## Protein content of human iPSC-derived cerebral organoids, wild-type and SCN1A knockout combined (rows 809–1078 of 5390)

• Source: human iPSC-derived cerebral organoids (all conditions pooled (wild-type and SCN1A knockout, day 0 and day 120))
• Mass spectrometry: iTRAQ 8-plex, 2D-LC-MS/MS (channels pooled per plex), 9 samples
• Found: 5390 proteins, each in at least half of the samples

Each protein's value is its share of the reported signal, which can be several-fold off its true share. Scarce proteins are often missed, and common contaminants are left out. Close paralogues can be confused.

AP2M1 (AP-2 complex subunit mu): 0.02%; KIF5B (Kinesin-1 heavy chain): 0.02%; GNAQ (Guanine nucleotide-binding protein G(q) subunit alpha): 0.02%; RPS10 (Small ribosomal subunit protein eS10): 0.02%; GLOD4: 0.02%; MTPN (Myotrophin): 0.019%; SNRPA1 (U2 small nuclear ribonucleoprotein A'): 0.019%; SLC25A13 (Electrogenic aspartate/glutamate antiporter SLC25A13, mitochondrial): 0.019%; ERLIN2 (Erlin-2): 0.019%; ISYNA1 (Inositol-3-phosphate synthase 1): 0.019%; TOP1 (DNA topoisomerase 1): 0.019%; EWSR1 (RNA-binding protein EWS): 0.019%; DUT (Deoxyuridine 5'-triphosphate nucleotidohydrolase, mitochondrial): 0.019%.
PNP (Purine nucleoside phosphorylase): 0.019%; SYP (Synaptophysin): 0.019%; CRYZ (Quinone oxidoreductase): 0.019%; RBM39 (RNA-binding protein 39): 0.019%; POTEE/POTEF (POTE ankyrin domain family member E): 0.019%; MANF (Mesencephalic astrocyte-derived neurotrophic factor): 0.019%; API5 (Apoptosis inhibitor 5): 0.019%; TPP2 (Tripeptidyl-peptidase 2): 0.019%; EIF3D (Eukaryotic translation initiation factor 3 subunit D): 0.019%; FARSA (Phenylalanine--tRNA ligase alpha subunit): 0.019%; NDUFAB1 (Acyl carrier protein, mitochondrial): 0.019%; BTF3 (Transcription factor BTF3): 0.019%; TTLL12 (Tubulin--tyrosine ligase-like protein 12): 0.019%.
SNRPE (Small nuclear ribonucleoprotein E): 0.019%; EIF2S2 (Eukaryotic translation initiation factor 2 subunit 2): 0.019%; UBQLN1 (Ubiquilin-1): 0.019%; SYT1 (Synaptotagmin-1): 0.019%; ETFB (Electron transfer flavoprotein subunit beta): 0.018%; SAE1 (SUMO-activating enzyme subunit 1): 0.018%; DEK (Protein DEK): 0.018%; APMAP (Adipocyte plasma membrane-associated protein): 0.018%; AHSA1 (Activator of 90 kDa heat shock protein ATPase homolog 1): 0.018%; TARDBP (TAR DNA-binding protein 43): 0.018%; RPS28 (Small ribosomal subunit protein eS28): 0.018%; PSMB7 (Proteasome subunit beta type-7): 0.018%; ERP44 (Endoplasmic reticulum resident protein 44): 0.018%.
PSMD4 (26S proteasome non-ATPase regulatory subunit 4): 0.018%; SLC25A1 (Tricarboxylate transport protein, mitochondrial): 0.018%; AK2 (Adenylate kinase 2, mitochondrial): 0.018%; SEPTIN3 (Neuronal-specific septin-3): 0.018%; THRAP3 (Thyroid hormone receptor-associated protein 3): 0.018%; ATP2B4 (Plasma membrane calcium-transporting ATPase 4): 0.018%; USP11 (Ubiquitin carboxyl-terminal hydrolase 11): 0.018%; XPNPEP1 (Xaa-Pro aminopeptidase 1): 0.018%; RBM8A (RNA-binding protein 8A): 0.018%; SGTA (Small glutamine-rich tetratricopeptide repeat-containing protein alpha): 0.018%; KIF2A (Kinesin-like protein KIF2A): 0.018%; CPNE3 (Copine-3): 0.018%; OGDH (2-oxoglutarate dehydrogenase complex component E1): 0.018%.
GET3 (ATPase GET3): 0.018%; XRN2 (5'-3' exoribonuclease 2): 0.018%; U2AF1 (Splicing factor U2AF 35 kDa subunit): 0.018%; RBBP7 (Histone-binding protein RBBP7): 0.018%; RPS26/RPS26P11 (Small ribosomal subunit protein eS26): 0.018%; GSR (Glutathione reductase, mitochondrial): 0.017%; NPC2 (NPC intracellular cholesterol transporter 2): 0.017%; DECR1 (2,4-dienoyl-CoA reductase [(3E)-enoyl-CoA-producing], mitochondrial): 0.017%; CAMK2D (calcium/calmodulin-dependent protein kinase): 0.017%; RPL28 (Large ribosomal subunit protein eL28): 0.017%; PRMT5 (Protein arginine N-methyltransferase 5): 0.017%; UQCRFS1/UQCRFS1P1 (Cytochrome b-c1 complex subunit Rieske, mitochondrial): 0.017%; DPY30 (Protein dpy-30 homolog): 0.017%.
KTN1 (Kinectin): 0.017%; RAB10 (Ras-related protein Rab-10): 0.017%; DYNC1LI2 (Cytoplasmic dynein 1 light intermediate chain 2): 0.017%; SLC16A1 (Monocarboxylate transporter 1): 0.017%; HSBP1 (Heat shock factor-binding protein 1): 0.017%; SRRM1 (Serine/arginine repetitive matrix protein 1): 0.017%; ACIN1 (Apoptotic chromatin condensation inducer in the nucleus): 0.017%; CDK1 (Cyclin-dependent kinase 1): 0.017%; ALDH1B1 (Aldehyde dehydrogenase X, mitochondrial): 0.017%; SMARCA5 (SWI/SNF-related matrix-associated actin-dependent regulator of chromatin subfamily A member 5): 0.017%; CA2 (Carbonic anhydrase 2): 0.017%; BLMH (Bleomycin hydrolase): 0.017%; TPP1 (Tripeptidyl-peptidase 1): 0.017%.
SH3BGRL (Adapter SH3BGRL): 0.017%; PRKACB (cAMP-dependent protein kinase catalytic subunit beta): 0.017%; RNH1 (Ribonuclease inhibitor): 0.017%; TMED10 (Transmembrane emp24 domain-containing protein 10): 0.017%; RBM25 (RNA-binding protein 25): 0.017%; GPM6B (Glycoprotein M6B): 0.017%; PRXL2A (Peroxiredoxin-like 2A): 0.017%; EHD1 (EH domain-containing protein 1): 0.017%; CARS1 (Cysteine--tRNA ligase, cytoplasmic): 0.017%; SF1 (Splicing factor 1): 0.017%; CRABP2 (Cellular retinoic acid-binding protein 2): 0.017%; NOLC1 (Nucleolar and coiled-body phosphoprotein 1): 0.017%; BUB3 (Mitotic checkpoint protein BUB3): 0.017%.
TNC (Tenascin): 0.017%; DYNLL2 (Dynein light chain 2, cytoplasmic): 0.017%; DDAH2 (Putative hydrolase DDAH2): 0.017%; CD59 (CD59 glycoprotein): 0.017%; CISD1 (CDGSH iron-sulfur domain-containing protein 1): 0.016%; ESD (S-formylglutathione hydrolase): 0.016%; ATP5MG (ATP synthase F(0) complex subunit g, mitochondrial): 0.016%; IPO9 (Importin-9): 0.016%; SRSF10 (Serine/arginine-rich splicing factor 10): 0.016%; RPL38 (Large ribosomal subunit protein eL38): 0.016%; SRRT (Serrate RNA effector molecule homolog): 0.016%; PAFAH1B2 (Platelet-activating factor acetylhydrolase IB subunit alpha2): 0.016%; ELOC (Elongin-C): 0.016%.
UBA2 (SUMO-activating enzyme subunit 2): 0.016%; RBM14 (RNA-binding protein 14): 0.016%; STK26 (Serine/threonine-protein kinase 26): 0.016%; TFRC (Transferrin receptor protein 1): 0.016%; SLIRP (SRA stem-loop-interacting RNA-binding protein, mitochondrial): 0.016%; PGM1 (Phosphoglucomutase-1): 0.016%; LGALS1 (Galectin-1): 0.016%; BZW1 (eIF5-mimic protein 2): 0.016%; CTTN (Src substrate cortactin): 0.016%; EIF5B (Eukaryotic translation initiation factor 5B): 0.016%; COX5B (Cytochrome c oxidase subunit 5B, mitochondrial): 0.016%; PDGFRB (Platelet-derived growth factor receptor beta): 0.016%; CACNA1A (Voltage-dependent P/Q-type calcium channel subunit alpha-1A): 0.016%.
STOML2 (Stomatin-like protein 2, mitochondrial): 0.016%; COPS4 (COP9 signalosome complex subunit 4): 0.016%; PSME1 (Proteasome activator complex subunit 1): 0.016%; LRRC40 (Leucine-rich repeat-containing protein 40): 0.016%; PRPF40A (Pre-mRNA-processing factor 40 homolog A): 0.016%; ESYT1 (Extended synaptotagmin-1): 0.016%; MYEF2 (Myelin expression factor 2): 0.016%; HEXA (Beta-hexosaminidase subunit alpha): 0.016%; SUMO2 (Small ubiquitin-related modifier 2): 0.016%; AP1B1 (AP-1 complex subunit beta-1): 0.016%; HPCAL1 (Hippocalcin-like protein 1): 0.016%; RRBP1 (Ribosome-binding protein 1): 0.016%; CDV3 (Protein CDV3 homolog): 0.016%.
TCERG1 (Transcription elongation regulator 1): 0.016%; SEC31A (Protein transport protein Sec31A): 0.016%; RALY (RNA-binding protein Raly): 0.016%; ASMTL (Probable bifunctional dTTP/UTP pyrophosphatase/methyltransferase protein): 0.016%; SLC25A4 (ADP/ATP translocase 1): 0.016%; TRIM71 (E3 ubiquitin-protein ligase TRIM71): 0.016%; JPT1 (Jupiter microtubule associated homolog 1): 0.016%; LLGL1 (Lethal(2) giant larvae protein homolog 1): 0.015%; TSN (Translin): 0.015%; RBM4 (RNA-binding protein 4): 0.015%; LMAN2 (Vesicular integral-membrane protein VIP36): 0.015%; EPB41L1 (Band 4.1-like protein 1): 0.015%; ABAT (4-aminobutyrate aminotransferase, mitochondrial): 0.015%.
FLOT1 (Flotillin-1): 0.015%; QDPR (Dihydropteridine reductase): 0.015%; ATP6V0D1 (V-type proton ATPase subunit d 1): 0.015%; FAU (Ubiquitin-like FUBI-ribosomal protein eS30 fusion protein): 0.015%; ADSS2 (Adenylosuccinate synthetase isozyme 2): 0.015%; UGDH (UDP-glucose 6-dehydrogenase): 0.015%; CTSB (Cathepsin B): 0.015%; GPX1 (Glutathione peroxidase 1): 0.015%; NOMO2/NOMO3 (BOS complex subunit NOMO2): 0.015%; NEDD4L (E3 ubiquitin-protein ligase NEDD4-like): 0.015%; SRRM2 (Serine/arginine repetitive matrix protein 2): 0.015%; SNRPA (U1 small nuclear ribonucleoprotein A): 0.015%; COPS6 (COP9 signalosome complex subunit 6): 0.015%.
PSME3 (Proteasome activator complex subunit 3): 0.015%; EPB41L2 (Band 4.1-like protein 2): 0.015%; SRP72 (Signal recognition particle subunit SRP72): 0.015%; ATP6V0A1 (V-type proton ATPase 116 kDa subunit a 1): 0.015%; NUCB1 (Nucleobindin-1): 0.015%; NUP98 (Nuclear pore complex protein Nup98-Nup96): 0.015%; PSMD10 (26S proteasome non-ATPase regulatory subunit 10): 0.015%; SUCLA2 (Succinate--CoA ligase [ADP-forming] subunit beta, mitochondrial): 0.015%; GSTM2 (Glutathione S-transferase Mu 2): 0.015%; LSS (Lanosterol synthase): 0.015%; UBAP2L (Ubiquitin-associated protein 2-like): 0.015%; GLRX3 (Glutaredoxin-3): 0.015%; PODXL (Podocalyxin): 0.015%.
PMPCA (Mitochondrial-processing peptidase subunit alpha): 0.015%; APEH (Acylamino-acid-releasing enzyme): 0.015%; CPSF6 (Cleavage and polyadenylation specificity factor subunit 6): 0.015%; HSPA6/HSPA7 (Heat shock 70 kDa protein 6): 0.015%, seen in 6 of 9; DPP3 (Dipeptidyl peptidase 3): 0.015%; ECPAS (Proteasome adapter and scaffold protein ECM29): 0.015%; RPL29 (Large ribosomal subunit protein eL29): 0.015%; ANP32B (Acidic leucine-rich nuclear phosphoprotein 32 family member B): 0.015%; COPS2 (COP9 signalosome complex subunit 2): 0.014%; NUDT5 (ADP-sugar pyrophosphatase): 0.014%; SEPTIN5 (Septin-5): 0.014%; FUBP3 (Far upstream element-binding protein 3): 0.014%; NAPA (Alpha-soluble NSF attachment protein): 0.014%.
SNCA (Alpha-synuclein): 0.014%; LAMP1 (Lysosome-associated membrane glycoprotein 1): 0.014%; DDX18 (ATP-dependent RNA helicase DDX18): 0.014%; SRP54 (Signal recognition particle subunit SRP54): 0.014%; PIN1 (Peptidyl-prolyl cis-trans isomerase NIMA-interacting 1): 0.014%; AP1G1 (AP-1 complex subunit gamma-1): 0.014%; ARL6IP5 (PRA1 family protein 3): 0.014%; TMED9 (Transmembrane emp24 domain-containing protein 9): 0.014%; PDLIM1 (PDZ and LIM domain protein 1): 0.014%; PLD3 (5'-3' exonuclease PLD3): 0.014%; SMU1 (WD40 repeat-containing protein SMU1): 0.014%; PRKAR2A (cAMP-dependent protein kinase type II-alpha regulatory subunit): 0.014%; CTPS2 (CTP synthase 2): 0.014%.
BCAP31 (B-cell receptor-associated protein 31): 0.014%; NSFL1C (NSFL1 cofactor p47): 0.014%; NSUN2 (RNA cytosine C(5)-methyltransferase NSUN2): 0.014%; PCYOX1 (Prenylcysteine oxidase 1): 0.014%; EPCAM (Epithelial cell adhesion molecule): 0.014%; AFG3L2 (Mitochondrial inner membrane m-AAA protease component AFG3L2): 0.014%; ITGB1 (Integrin beta-1): 0.014%; VAPB (Vesicle-associated membrane protein-associated protein B/C): 0.014%; GRHPR (Glyoxylate reductase/hydroxypyruvate reductase): 0.014%; TOMM22 (Mitochondrial import receptor subunit TOM22 homolog): 0.014%; SAR1A (Small COPII coat GTPase SAR1A): 0.014%; CPNE1 (Copine-1): 0.014%; GCSH (Glycine cleavage system H protein, mitochondrial): 0.014%.
NIPSNAP3A (Protein NipSnap homolog 3A): 0.014%; STT3A (Dolichyl-diphosphooligosaccharide--protein glycosyltransferase subunit STT3A): 0.014%; NCBP1 (Nuclear cap-binding protein subunit 1): 0.014%; TFAM (Transcription factor A, mitochondrial): 0.014%; PSMB6 (Proteasome subunit beta type-6): 0.014%; NUP155 (Nuclear pore complex protein Nup155): 0.014%; RAP1GDS1 (Rap1 GTPase-GDP dissociation stimulator 1): 0.014%; VPS29 (Vacuolar protein sorting-associated protein 29): 0.014%; ARPC3 (Actin-related protein 2/3 complex subunit 3): 0.014%; ABHD10 (Palmitoyl-protein thioesterase ABHD10, mitochondrial): 0.014%; PPP2R2A (Serine/threonine-protein phosphatase 2A 55 kDa regulatory subunit B alpha isoform): 0.014%; GAA (Lysosomal alpha-glucosidase): 0.014%; HMGA1 (High mobility group protein HMG-I/HMG-Y): 0.014%.
DYNLRB1 (Dynein light chain roadblock-type 1): 0.014%; SCG2 (Secretogranin-2): 0.014%; DHCR7 (7-dehydrocholesterol reductase): 0.014%; MAGOH/MAGOHB (Protein mago nashi homolog): 0.013%; PYCR1 (Pyrroline-5-carboxylate reductase 1, mitochondrial): 0.013%; ENOPH1 (Enolase-phosphatase E1): 0.013%; CTNNA2 (Catenin alpha-2): 0.013%; GLDC (Glycine dehydrogenase (decarboxylating), mitochondrial): 0.013%; TOP2A (DNA topoisomerase 2-alpha): 0.013%; EPPK1 (Epiplakin): 0.013%; ACSL3 (Fatty acid CoA ligase Acsl3): 0.013%; RTN3 (Reticulon-3): 0.013%; NDUFA5 (NADH dehydrogenase [ubiquinone] 1 alpha subcomplex subunit 5): 0.013%.
SH3GL1 (Endophilin-A2): 0.013%; CTBP2 (C-terminal-binding protein 2): 0.013%; BCLAF1 (Bcl-2-associated transcription factor 1): 0.013%; CRYAB (Alpha-crystallin B chain): 0.013%; TXNDC12 (Thioredoxin domain-containing protein 12): 0.013%; CALB1 (Calbindin): 0.013%; CIRBP (Cold-inducible RNA-binding protein): 0.013%; RDX (Radixin): 0.013%; RNPS1 (RNA-binding protein with serine-rich domain 1): 0.013%; SNRPG/SNRPGP15 (Small nuclear ribonucleoprotein G): 0.013%; DDT/DDTL (D-dopachrome decarboxylase): 0.013%; AFDN (Afadin): 0.013%; EIF3M (Eukaryotic translation initiation factor 3 subunit M): 0.013%.
PTPN11 (Tyrosine-protein phosphatase non-receptor type 11): 0.013%; RO60 (RNA-binding protein RO60): 0.013%; ATP5F1EP2/ATP5F1E (ATP synthase subunit epsilon-like protein, mitochondrial): 0.013%, seen in 6 of 9; ATXN2L (Ataxin-2-like protein): 0.013%; COX6B1 (Cytochrome c oxidase subunit 6B1): 0.013%; EIF6 (Eukaryotic translation initiation factor 6): 0.013%; MT-CO2 (Cytochrome c oxidase subunit 2): 0.013%; SEPTIN9 (Septin-9): 0.013%; NSDHL (Sterol-4-alpha-carboxylate 3-dehydrogenase, decarboxylating): 0.013%; GMFB (Glia maturation factor beta): 0.013%; MGST1 (Microsomal glutathione S-transferase 1): 0.013%; RSL1D1 (Ribosomal L1 domain-containing protein 1): 0.013%; CRKL (Crk-like protein): 0.013%.
PITPNA (Phosphatidylinositol transfer protein alpha isoform): 0.013%; FADS2 (Acyl-CoA 6-desaturase): 0.013%; IARS2 (Isoleucine--tRNA ligase, mitochondrial): 0.013%; B4DLN1 (Mitochondrial dicarboxylate carrier): 0.013%; ARPC5 (Actin-related protein 2/3 complex subunit 5): 0.013%; ENAH (Protein enabled homolog): 0.013%; TIMM13 (Mitochondrial import inner membrane translocase subunit Tim13): 0.013%; CD81 (CD81 antigen): 0.013%; LASP1 (LIM and SH3 domain protein 1): 0.013%, seen in 8 of 9; MAP1S (Microtubule-associated protein 1S): 0.013%.